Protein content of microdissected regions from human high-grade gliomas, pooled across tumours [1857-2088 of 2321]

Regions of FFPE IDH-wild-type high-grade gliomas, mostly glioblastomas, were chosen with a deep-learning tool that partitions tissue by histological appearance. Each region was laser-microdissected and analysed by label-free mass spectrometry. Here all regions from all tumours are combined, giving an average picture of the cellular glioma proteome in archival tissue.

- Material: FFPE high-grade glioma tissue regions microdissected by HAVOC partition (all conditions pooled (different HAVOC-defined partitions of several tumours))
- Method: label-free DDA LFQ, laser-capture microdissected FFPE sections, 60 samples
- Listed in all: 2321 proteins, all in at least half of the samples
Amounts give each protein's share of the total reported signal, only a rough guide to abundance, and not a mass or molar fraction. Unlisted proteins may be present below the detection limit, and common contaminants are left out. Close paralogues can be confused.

PBDC1 [Q9BVG4]: 39 ppm, seen in 39 of 60; TRIM47 [Q96LD4]: 39 ppm, seen in 47 of 60; NAXD [Q8IW45]: 39 ppm, seen in 50 of 60; TGFBI [Q15582]: 39 ppm, seen in 45 of 60; YES1 [P07947]: 38 ppm, seen in 42 of 60; TMEM43 [Q9BTV4]: 38 ppm, seen in 52 of 60; BSN [Q9UPA5]: 38 ppm, seen in 39 of 60; OXR1 [Q8N573]: 38 ppm, seen in 45 of 60; NUDCD2 [Q8WVJ2]: 38 ppm, seen in 55 of 60; CTPS1 [P17812]: 38 ppm, seen in 47 of 60; SMU1 [Q2TAY7]: 38 ppm, seen in 58 of 60.
RIMOC1 [A6NDU8]: 38 ppm, seen in 57 of 60; GGH [Q92820]: 38 ppm, seen in 44 of 60; EIF3D [O15371]: 38 ppm, seen in 48 of 60; NDUFB9 [Q9Y6M9]: 38 ppm, seen in 45 of 60; H6PD [O95479]: 38 ppm, seen in 35 of 60; TRIM25 [Q14258]: 38 ppm, seen in 42 of 60; RAB3GAP2 [Q9H2M9]: 38 ppm, seen in 59 of 60; OAS3 [Q9Y6K5]: 38 ppm, seen in 36 of 60; ASNS [P08243]: 38 ppm, seen in 41 of 60; CHL1 [O00533]: 37 ppm, seen in 41 of 60; PRP4K [Q13523]: 37 ppm, seen in 41 of 60.
NPTX1 [Q15818]: 37 ppm, seen in 51 of 60; MCM6 [Q14566]: 37 ppm, seen in 53 of 60; GC [P02774]: 37 ppm, seen in 46 of 60; PMPCB [O75439]: 37 ppm, seen in 54 of 60; SARM1 [Q6SZW1]: 37 ppm, seen in 53 of 60; MFF [Q9GZY8]: 37 ppm, seen in 42 of 60; SH3PXD2B [A1X283]: 37 ppm, seen in 50 of 60; TIMM13 [Q9Y5L4]: 37 ppm, seen in 52 of 60; MCM4 [P33991]: 37 ppm, seen in 49 of 60; SFXN5 [Q8TD22]: 37 ppm, seen in 38 of 60; GLB1 [P16278]: 37 ppm, seen in 40 of 60.
GTPBP1 [O00178]: 37 ppm, seen in 40 of 60; S100A9 [P06702]: 37 ppm, seen in 35 of 60; IARS2 [Q9NSE4]: 37 ppm, seen in 50 of 60; EDC4 [Q6P2E9]: 37 ppm, seen in 56 of 60; MBNL1 [Q9NR56]: 37 ppm, seen in 45 of 60; PHYHIPL [Q96FC7]: 36 ppm, seen in 45 of 60; VAMP3 [Q15836]: 36 ppm, seen in 58 of 60; DOCK7 [Q96N67]: 36 ppm, seen in 47 of 60; CSNK2B [P67870]: 36 ppm, seen in 58 of 60; GSK3A [P49840]: 36 ppm, seen in 42 of 60; PPM1F [P49593]: 36 ppm, seen in 37 of 60.
KIF5C/KIF5A [O60282]: 36 ppm, seen in 51 of 60; FKBP10 [Q96AY3]: 36 ppm, seen in 54 of 60; RBMXL1 [Q96E39]: 36 ppm, seen in 57 of 60; PPME1 [Q9Y570]: 36 ppm, seen in 35 of 60; GGCT [O75223]: 36 ppm, seen in 37 of 60; DPM1 [O60762]: 36 ppm, seen in 37 of 60; MCM2 [P49736]: 36 ppm, seen in 57 of 60; GLRX [P35754]: 36 ppm, seen in 53 of 60; CDC42BPB [Q9Y5S2]: 36 ppm, seen in 44 of 60; FDPS [P14324]: 36 ppm, seen in 51 of 60; AKR1C3/AKR1C1 [P42330]: 36 ppm, seen in 44 of 60.
SYN3 [O14994]: 36 ppm, seen in 48 of 60; IGF2BP3 [O00425]: 36 ppm, seen in 35 of 60; ACBD3 [Q9H3P7]: 36 ppm, seen in 53 of 60; CHLSN [Q9BRJ6]: 36 ppm, seen in 41 of 60; ITGA6 [P23229]: 36 ppm, seen in 51 of 60; PTK2 [Q05397]: 35 ppm, seen in 49 of 60; BPNT1 [O95861]: 35 ppm, seen in 59 of 60; TFAM [Q00059]: 35 ppm, seen in 50 of 60; CADM1 [Q9BY67]: 35 ppm, seen in 43 of 60; OSBP [P22059]: 35 ppm, seen in 48 of 60; IRGQ [Q8WZA9]: 35 ppm, seen in 43 of 60.
COL6A1 [P12109]: 35 ppm, seen in 47 of 60; IFIT1 [P09914]: 35 ppm, seen in 49 of 60; TKFC [Q3LXA3]: 35 ppm, seen in 51 of 60; TSTD1 [Q8NFU3]: 35 ppm, seen in 57 of 60; PTMS [P20962]: 35 ppm; JAM2 [P57087]: 35 ppm, seen in 54 of 60; KPNA6/KPNA5/KPNA1 [O60684]: 35 ppm, seen in 51 of 60; PTX3 [P26022]: 35 ppm, seen in 30 of 60; NME3 [Q13232]: 35 ppm, seen in 58 of 60; TCEA1 [P23193]: 35 ppm, seen in 56 of 60; COL6A3 [P12111]: 35 ppm, seen in 52 of 60.
MPST [P25325]: 35 ppm, seen in 54 of 60; KIF13B [Q9NQT8]: 35 ppm, seen in 39 of 60; NAA15 [Q9BXJ9]: 35 ppm, seen in 52 of 60; SEC11A [P67812]: 35 ppm, seen in 40 of 60; GET4 [Q7L5D6]: 35 ppm, seen in 51 of 60; PSME2 [Q9UL46]: 35 ppm, seen in 54 of 60; ABI1 [Q8IZP0]: 35 ppm, seen in 35 of 60; CUL3 [Q13618]: 35 ppm, seen in 37 of 60; GLS [O94925]: 35 ppm, seen in 46 of 60; ASS1 [P00966]: 35 ppm, seen in 37 of 60; DBT [P11182]: 34 ppm, seen in 52 of 60.
DYNC1LI1 [Q9Y6G9]: 34 ppm, seen in 36 of 60; SOX2/SOX21/SOX1/… [P48431]: 34 ppm, seen in 52 of 60; NOP9 [Q86U38]: 34 ppm, seen in 34 of 60; GPC1 [P35052]: 34 ppm, seen in 49 of 60; API5 [Q9BZZ5]: 34 ppm, seen in 37 of 60; COPG2 [Q9UBF2]: 34 ppm, seen in 43 of 60; ACTL6A [O96019]: 34 ppm, seen in 36 of 60; UTRN [P46939]: 34 ppm, seen in 46 of 60; APP [P05067]: 34 ppm, seen in 45 of 60; CDK2/CDK3 [P24941]: 34 ppm, seen in 35 of 60; SPAG9 [O60271]: 34 ppm, seen in 47 of 60.
NOMO1/NOMO3/NOMO2 [Q15155]: 34 ppm, seen in 39 of 60; LARS2 [Q15031]: 34 ppm, seen in 52 of 60; FAF2 [Q96CS3]: 34 ppm, seen in 40 of 60; ABHD14B [Q96IU4]: 33 ppm, seen in 45 of 60; MTARC2 [Q969Z3]: 33 ppm, seen in 35 of 60; DARS2 [Q6PI48]: 33 ppm, seen in 58 of 60; CFH [P08603]: 33 ppm, seen in 49 of 60; UBA3 [Q8TBC4]: 33 ppm, seen in 46 of 60; OPTN [Q96CV9]: 33 ppm, seen in 41 of 60; HEXB [P07686]: 33 ppm, seen in 49 of 60; COPS8 [Q99627]: 33 ppm, seen in 53 of 60.
RBM12 [Q9NTZ6]: 33 ppm, seen in 36 of 60; ITGA7 [Q13683]: 33 ppm, seen in 43 of 60; ATP6V1C1 [P21283]: 33 ppm, seen in 45 of 60; FLII [Q13045]: 33 ppm, seen in 56 of 60; ITGB8 [P26012]: 33 ppm, seen in 44 of 60; CLDN11 [O75508]: 33 ppm, seen in 37 of 60; SCIN [Q9Y6U3]: 33 ppm, seen in 44 of 60; PI4KA [P42356]: 33 ppm, seen in 52 of 60; VPS52 [Q8N1B4]: 32 ppm, seen in 41 of 60; PSMD7 [P51665]: 32 ppm, seen in 47 of 60; NTM [Q9P121]: 32 ppm, seen in 37 of 60.
UBA5 [Q9GZZ9]: 32 ppm, seen in 49 of 60; C12orf57 [Q99622]: 32 ppm, seen in 43 of 60; ITIH4 [Q14624]: 32 ppm, seen in 35 of 60; ACSL1 [P33121]: 32 ppm, seen in 52 of 60; DCTN4 [Q9UJW0]: 32 ppm, seen in 51 of 60; RAVER1 [Q8IY67]: 32 ppm, seen in 49 of 60; UCHL5 [Q9Y5K5]: 32 ppm, seen in 49 of 60; RBM25 [P49756]: 32 ppm, seen in 54 of 60; UBQLN2 [Q9UHD9]: 32 ppm, seen in 56 of 60; NUP62 [P37198]: 32 ppm, seen in 32 of 60; SMARCE1 [A0A2R8Y765]: 32 ppm, seen in 45 of 60.
NAPG [Q99747]: 32 ppm, seen in 50 of 60; EIF4G2 [P78344]: 32 ppm, seen in 51 of 60; NCAM2 [O15394]: 32 ppm, seen in 48 of 60; IGSF8 [Q969P0]: 32 ppm, seen in 51 of 60; CUL4B [Q13620]: 31 ppm, seen in 49 of 60; EXD2 [Q9NVH0]: 31 ppm, seen in 40 of 60; GRPEL1 [Q9HAV7]: 31 ppm, seen in 57 of 60; ZMYND8 [Q9ULU4]: 31 ppm, seen in 48 of 60; SORT1 [Q99523]: 31 ppm, seen in 35 of 60; GLYR1 [Q49A26]: 31 ppm, seen in 44 of 60; DNASE2 [O00115]: 31 ppm, seen in 41 of 60.
APCS [P02743]: 31 ppm, seen in 47 of 60; CYFIP2 [Q96F07]: 31 ppm, seen in 39 of 60; MRAS [O14807]: 31 ppm, seen in 38 of 60; PCDH1 [Q08174]: 31 ppm, seen in 37 of 60; ADIRF [Q15847]: 31 ppm, seen in 37 of 60; SH3GL1 [Q99961]: 31 ppm, seen in 35 of 60; PTPN23 [Q9H3S7]: 31 ppm, seen in 53 of 60; ENSA [O43768]: 31 ppm, seen in 59 of 60; RANBP2 [P49792]: 31 ppm, seen in 42 of 60; RPL36A [P83881]: 31 ppm; TBC1D24 [Q9ULP9]: 31 ppm, seen in 36 of 60.
GYS1 [P13807]: 31 ppm, seen in 46 of 60; GNG10 [P50151]: 31 ppm, seen in 33 of 60; AP3S1 [Q92572]: 31 ppm, seen in 48 of 60; GFUS [Q13630]: 31 ppm, seen in 49 of 60; CPT1A [P50416]: 30 ppm, seen in 49 of 60; PKN1 [Q16512]: 30 ppm, seen in 56 of 60; NPTN [Q9Y639]: 30 ppm, seen in 42 of 60; ATP6V0C [P27449]: 30 ppm, seen in 32 of 60; GPD1 [P21695]: 30 ppm, seen in 33 of 60; TMEM201 [Q5SNT2]: 30 ppm, seen in 48 of 60; RALB [P11234]: 30 ppm, seen in 59 of 60.
SLC27A1 [Q6PCB7]: 30 ppm, seen in 31 of 60; SIAE [Q9HAT2]: 30 ppm, seen in 37 of 60; EXOC4 [Q96A65]: 30 ppm, seen in 58 of 60; PPP3CB [P16298]: 30 ppm, seen in 40 of 60; PREX1 [Q8TCU6]: 30 ppm, seen in 57 of 60; OGA [O60502]: 30 ppm, seen in 43 of 60; ZNF428 [Q96B54]: 30 ppm, seen in 56 of 60; CYTH2/CYTH3/CYTH1 [Q99418]: 30 ppm, seen in 37 of 60; SLC7A5 [Q01650]: 30 ppm, seen in 58 of 60; USP9X/USP9Y [Q93008]: 30 ppm, seen in 43 of 60; NDRG1 [Q92597]: 29 ppm, seen in 31 of 60.
RP2 [O75695]: 29 ppm, seen in 44 of 60; MYADM [Q96S97]: 29 ppm, seen in 42 of 60; EIF2B5 [Q13144]: 29 ppm, seen in 46 of 60; GAMT [Q14353]: 29 ppm, seen in 33 of 60; PLCB1 [Q9NQ66]: 29 ppm, seen in 41 of 60; AMPH [P49418]: 29 ppm, seen in 53 of 60; VAPB [O95292]: 29 ppm, seen in 30 of 60; NDUFS5 [O43920]: 29 ppm, seen in 34 of 60; PPIL3 [Q9H2H8]: 29 ppm, seen in 46 of 60; LPCAT1 [Q8NF37]: 29 ppm, seen in 30 of 60; KIF1A [Q12756]: 29 ppm, seen in 41 of 60.
ARSA [P15289]: 29 ppm, seen in 42 of 60; NFIX [Q14938]: 29 ppm, seen in 45 of 60; AGO1 [Q9UL18]: 29 ppm, seen in 31 of 60; OCIAD2 [Q56VL3]: 29 ppm, seen in 37 of 60; RAD50 [Q92878]: 29 ppm, seen in 37 of 60; BAIAP2 [Q9UQB8]: 29 ppm, seen in 38 of 60; EPHA4 [P54764]: 29 ppm, seen in 31 of 60; GHDC [Q8N2G8]: 29 ppm, seen in 41 of 60; GNG5 [P63218]: 29 ppm, seen in 44 of 60; SKIC8 [Q9GZS3]: 29 ppm, seen in 38 of 60; ABCB8 [Q9NUT2]: 29 ppm, seen in 38 of 60.
ALDH18A1 [P54886]: 28 ppm, seen in 44 of 60; CPNE6 [O95741]: 28 ppm, seen in 32 of 60; SMAP1 [Q8IYB5]: 28 ppm, seen in 33 of 60; CPNE2 [Q96FN4]: 28 ppm, seen in 47 of 60; CHMP1A [Q9HD42]: 28 ppm, seen in 57 of 60; NAPB [Q9H115]: 28 ppm, seen in 50 of 60; PMPCA [Q10713]: 28 ppm, seen in 44 of 60; CAPS [Q13938]: 28 ppm, seen in 37 of 60; CPQ [Q9Y646]: 28 ppm, seen in 44 of 60; CELF1 [Q92879]: 28 ppm, seen in 36 of 60; PDE6D [O43924]: 28 ppm, seen in 37 of 60.
SELENOF [O60613]: 28 ppm, seen in 34 of 60; PLEKHO2 [Q8TD55]: 28 ppm, seen in 30 of 60; NHLRC2 [Q8NBF2]: 27 ppm, seen in 37 of 60; EIF1AY/EIF1AX [O14602]: 27 ppm, seen in 42 of 60; ACY1 [Q03154]: 27 ppm, seen in 38 of 60; COG3 [Q96JB2]: 27 ppm, seen in 32 of 60; XPOT [O43592]: 27 ppm, seen in 34 of 60; THOC3 [Q96J01]: 27 ppm, seen in 39 of 60; ACYP1 [P07311]: 27 ppm, seen in 40 of 60; RPRD1A [Q96P16]: 27 ppm, seen in 44 of 60; ACP2 [P11117]: 27 ppm, seen in 52 of 60.
FEN1 [P39748]: 27 ppm, seen in 32 of 60; SPTBN2 [O15020]: 27 ppm, seen in 41 of 60; CTSG [P08311]: 26 ppm; ARHGAP35 [Q9NRY4]: 26 ppm, seen in 41 of 60; POLDIP3 [Q9BY77]: 26 ppm, seen in 34 of 60; NEDD4L [Q96PU5]: 26 ppm, seen in 41 of 60; RRM2B [Q7LG56]: 26 ppm, seen in 48 of 60; KANK2 [Q63ZY3]: 26 ppm, seen in 34 of 60; CHP1 [Q99653]: 26 ppm, seen in 37 of 60; WDR91 [A4D1P6]: 26 ppm, seen in 52 of 60; PFDN5 [Q99471]: 26 ppm, seen in 32 of 60.
BDH1 [Q02338]: 26 ppm, seen in 53 of 60.